Title: ROMO1 (Reactive oxygen species modulator 1) in Homo sapiens [P60602] (entries 1 to 162 of 324)

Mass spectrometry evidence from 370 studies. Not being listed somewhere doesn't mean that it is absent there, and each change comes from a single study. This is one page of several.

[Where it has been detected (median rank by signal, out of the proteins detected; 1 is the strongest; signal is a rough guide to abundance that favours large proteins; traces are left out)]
- NCI-H1975 cells  #1000 of 7900 (1 study)
- BLM cells  #1100 of 7700 (1 study)
- interventricular septum  #930 of 5400 (1 study)
- microglia  #1200 of 7200 (1 study)
- NCI-H2030 cells  #1000 of 5600 (2 studies, 990 to 1100)
- SK-MEL-147 cells  #1200 of 8000 (1 study)
- OVSAHO cells  #1000 of 5000 (1 study)
- SK-MEL-2 cells  #1200 of 6600 (1 study)
- CuFi-5 cells  #880 of 3700 (1 study)
- prostate cancer organoids  #1200 of 7100 (1 study)
- iPSC-derived neurons  #1500 of 7500 (4 studies, 1300 to 3700)
- blastocyst  #1300 of 5800 (1 study)
- SK-BR-3 cells  #1000 of 3200 (1 study)
- HepG2 cells  #1600 of 7400 (14 studies, middle half 1200 to 2100)
- left ventricle myocardium  #940 of 2700 (2 studies, 790 to 1100)
- LNCaP cells  #1500 of 6600 (3 studies, 950 to 3900)
- MD55A3 cells  #1700 of 7700 (1 study)
- iPSC-derived cardiomyocytes  #1700 of 8500 (2 studies, 1200 to 2200)
- neural progenitor cells  #1700 of 7500 (2 studies, 1500 to 1900)
- BE(2)-C cells  #1200 of 3500 (1 study)
- SK-MEL-28 cells  #1100 of 3100 (1 study)
- HEK293 Flp-In cells  #1800 of 8400 (1 study)
- LPS141 cells  #1600 of 6600 (1 study)
- Caco-2 cells  #1400 of 5200 (3 studies, 700 to 3400)
- 2-cell embryo  #1600 of 6100 (1 study)
- iPSC-derived midbrain dopaminergic neurons  #1700 of 6800 (2 studies, 1100 to 2300)
- hepatocytes  #1400 of 4500 (3 studies, 700 to 1900)
- pancreatic cancer cells  #1600 of 6300 (1 study)
- LS174T cells  #1600 of 6000 (1 study)
- jejunal enterocytes  #1600 of 6200 (1 study)
- skin fibroblasts  #1800 of 7300 (2 studies, 1100 to 2500)
- skeletal muscle  #1300 of 3600 (4 studies, 1100 to 2900)
- cultured cancer cells  #2000 of 8300 (1 study)
- HSC-6 cells  #1200 of 3200 (1 study)
- OMM2.3 cells  #1200 of 3300 (1 study)
- intracellular in epithelial cells (Pseudomonas aeruginosa with Homo sapiens)  #1400 of 4200 (1 study)
- HT-1080 cells  #1800 of 6600 (2 studies, 1500 to 2100)
- NCI-H23 cells  #1700 of 6100 (2 studies, 1200 to 2200)
- Merkel cell carcinoma xenograft tumor (Homo sapiens with Mus musculus)  #2300 of 11000 (1 study)
- NIH:OVCAR-3 cells  #1600 of 4900 (1 study)
- SW1463 cells  #2100 of 8600 (1 study)
- liver metastasis  #2000 of 7000 (1 study)
- RKO cells  #1700 of 5200 (3 studies, 1500 to 3100)
- HEK293 cells  #2000 of 7000 (20 studies, middle half 1400 to 2400)
- A431 cells  #2100 of 8000 (2 studies, 1200 to 3000)
- left atrium  #1700 of 5300 (1 study)
- heart left ventricle  #1300 of 3100 (3 studies, 660 to 2700)
- HEL cells  #1800 of 5500 (1 study)
- Panc-1 cells  #2100 of 7200 (4 studies, 1200 to 2800)
- Huh7 cells  #2100 of 7400 (7 studies, 130 to 5300)
- JHOC-5 cells  #1800 of 5100 (1 study)
- SU.86.86 cells  #2200 of 7900 (1 study)
- THP-1 cells  #1900 of 5600 (6 studies, 1200 to 4000)
- HT-29 cells  #2000 of 6400 (2 studies, 1100 to 3000)
- sperm  #1800 of 5000 (3 studies, 1300 to 2400)
- germinal vesicle oocytes  #2000 of 6000 (1 study)
- A375 cells  #2100 of 6200 (5 studies, 1100 to 2800)
- right ventricle myocardium  #1400 of 2600 (1 study)
- HMC3 cells  #2400 of 8100 (2 studies, 1800 to 2900)
- CD4+ CAR-T cells  #1900 of 5100 (1 study)
- right atrium  #1900 of 5200 (2 studies, 1700 to 2200)
- bladder cancer cell lines  #1900 of 4900 (1 study)
- BPH1 cells  #1100 of 1600 (1 study)
- OE33 cells  #2000 of 5500 (1 study)
- dermal fibroblasts  #2200 of 6200 (2 studies, 1800 to 2500)
- C-28/I2 cells  #1700 of 3800 (1 study)
- anterior lens capsule  #2100 of 5500 (1 study)
- SW480 cells  #2500 of 7900 (5 studies, 1500 to 5100)
- prostate cancer cells  #2600 of 8400 (2 studies, 2100 to 3100)
- cerebellum  #1700 of 3800 (1 study)
- A2780 cells  #2400 of 7300 (3 studies, 1600 to 2700)
- A1847 cells  #1900 of 4400 (1 study)
- iPSC-derived dopaminergic neurons  #2700 of 8800 (1 study)
- primary hepatocytes  #2100 of 5400 (2 studies, 2000 to 2200)
- LX-2 cells  #2500 of 7300 (2 studies, 2200 to 2800)
- NCI-H1650 cells  #1700 of 3300 (1 study)
- THP-1 macrophages  #2200 of 5500 (2 studies, 1700 to 2600)
- adrenal gland  #2400 of 6300 (1 study)
- LN-229 cells  #1600 of 2900 (1 study)
- HEK293T cells  #2500 of 6700 (10 studies, middle half 2300 to 3800)
- proximal tubular epithelial cells  #2400 of 6400 (1 study)
- K562 cells  #2400 of 6100 (11 studies, middle half 1800 to 3000)
- cardiac endothelial cells  #2800 of 8400 (1 study)
- RH36 cells  #2000 of 4300 (1 study)
- THP-1 cells (Homo sapiens with Semliki Forest virus)  #2200 of 4900 (1 study)
- P12-ICHIKAWA cells  #1800 of 3300 (1 study)
- chronic lymphocytic leukemia cells  #2000 of 4000 (2 studies, 1500 to 2500)
- myocardium  #2500 of 6000 (1 study)
- left ventricle  #2300 of 5000 (5 studies, 1600 to 2600)
- TT cells  #2900 of 8100 (1 study)
- MIA PaCa-2 cells  #2500 of 6000 (4 studies, 2000 to 4000)
- induced pluripotent stem cells  #2900 of 7900 (10 studies, middle half 2800 to 3900)
- MV4-11 cells  #2700 of 6700 (4 studies, 1300 to 5900)
- 22Rv1 cells  #2600 of 6300 (2 studies, 1200 to 4000)
- HAP1 cells  #2800 of 7200 (7 studies, 2100 to 5100)
- brain endothelial cells  #3100 of 8500 (1 study)
- HUVEC  #3100 of 8500 (3 studies, 2400 to 4800)
- blood outgrowth endothelial cells  #3000 of 8300 (1 study)
- jejunal enteroids  #2700 of 6700 (1 study)
- CCRF-CEM cells  #2000 of 3600 (1 study)
- aortic endothelial cells  #3100 of 8600 (1 study)
- Calu-3 cells  #2900 of 7400 (1 study)
- lung endothelial cells  #3100 of 8500 (1 study)
- WM239A cells  #2900 of 7200 (1 study)
- IGROV1 cells  #2500 of 5200 (1 study)
- podocytes  #1800 of 2900 (1 study)
- WM-266-4 cells  #1700 of 2500 (1 study)
- liver  #2500 of 5400 (6 studies, 1300 to 5000)
- LP-1 cells  #3100 of 8100 (1 study)
- MCF-7 cells  #2800 of 6400 (13 studies, middle half 1500 to 3600)
- Jurkat cells  #3000 of 7500 (7 studies, 960 to 4800)
- KYSE-270 cells  #3200 of 8300 (1 study)
- endothelial colony forming cells  #3200 of 8300 (1 study)
- HUVEC-CS cells  #2700 of 5900 (1 study)
- keratinocytes  #2200 of 4100 (2 studies, 1900 to 2600)
- sonicate fluid  #1800 of 2700 (1 study)
- MDA-MB-231 cells  #2700 of 5800 (8 studies, middle half 2200 to 3800)
- SW620 cells  #2900 of 6800 (2 studies, 1000 to 4800)
- Huh7 xenograft tumor (Homo sapiens with Mus musculus)  #2400 of 4400 (1 study)
- CD4+ T cells  #3100 of 7700 (2 studies, 1500 to 4800)
- HL-60 cells  #2700 of 5500 (2 studies, 2600 to 2700)
- SNU-387 cells  #2800 of 6300 (2 studies, 2500 to 3200)
- PC-3 cells  #3100 of 7200 (4 studies, 1600 to 5200)
- Ramos cells  #2900 of 6600 (3 studies, 2200 to 4400)
- RPE1 cells  #1900 of 2900 (1 study)
- T cells  #1900 of 2800 (1 study)
- SUP-T1 cells  #2000 of 3100 (1 study)
- liver endothelial cells  #3400 of 8400 (1 study)
- frontal lobe  #2000 of 3000 (1 study)
- iPSC-derived astrocytes  #3100 of 6800 (3 studies, 1500 to 3600)
- U2OS cells  #3000 of 6600 (7 studies, 1700 to 4900)
- embryonic stem cells  #3400 of 8400 (2 studies, 930 to 6000)
- EBC-1 cells  #3200 of 7100 (1 study)
- NBL-S cells  #2400 of 3900 (1 study)
- gastric cancer cell lines  #3300 of 7500 (1 study)
- imBMEP-A cells  #2300 of 3500 (1 study)
- Huh7 cells (Homo sapiens with Severe acute respiratory syndrome coronavirus 2)  #3000 of 5900 (2 studies, 2800 to 3100)
- HPB-ALL cells  #2200 of 3200 (1 study)
- SK-N-BE(2) cells  #3100 of 6600 (2 studies, 3000 to 3300)
- AGS cells  #2800 of 5300 (3 studies, 1700 to 3200)
- kidney endothelial cells  #3600 of 8500 (1 study)
- skeletal muscle myotubes  #2200 of 3300 (1 study)
- AML cells  #2900 of 5400 (2 studies, 2400 to 3300)
- Huh7 cells (Homo sapiens with SARS coronavirus)  #3200 of 6500 (1 study)
- colorectal tumor  #3900 of 10000 (1 study)
- diffuse intrinsic pontine glioma cells  #2500 of 4100 (1 study)
- ES-2 cells  #2800 of 4800 (1 study)
- SCC-25 cells  #2300 of 3300 (1 study)
- kidney cortex  #2700 of 4600 (2 studies, 1600 to 3800)
- luminal progenitor cells  #3100 of 5800 (1 study)
- MM.1S cells  #3300 of 6800 (3 studies, 3200 to 4000)
- bone marrow plasma cells  #3100 of 5900 (1 study)
- SH-SY5Y cells  #3400 of 6800 (8 studies, middle half 2700 to 4300)
- lung adenocarcinoma cells  #3500 of 7100 (2 studies, 3000 to 3900)
- N/TERT keratinocytes  #2800 of 4700 (1 study)
- monocyte-derived macrophages  #3100 of 5500 (2 studies, 2800 to 3300)
- Caco-2 cells (Homo sapiens with Severe acute respiratory syndrome coronavirus 2)  #3600 of 7400 (1 study)
- PL-21 cells  #3100 of 5700 (1 study)
- iPSC-derived endothelial cells  #3400 of 6700 (1 study)
- A549-ACE2 cells  #3000 of 5100 (1 study)
- HSMM-C3 cells  #2700 of 4100 (1 study)
- UM-UC-3 cells  #3000 of 5200 (1 study)